**galnt2 – Polypeptide N-acetylgalactosaminyltransferase in Danio rerio**

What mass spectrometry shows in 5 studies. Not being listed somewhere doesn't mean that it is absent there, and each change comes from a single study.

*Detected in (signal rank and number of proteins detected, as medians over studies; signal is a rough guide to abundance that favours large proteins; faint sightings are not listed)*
- embryo; rank 2200 of 5700 (2 studies, 780 to 3600)
- liver; rank 2600 of 5200 (1 study)
- larval trunk; rank 3800 of 5700 (1 study)
- PAC2 cells; rank 4000 of 6400 (1 study)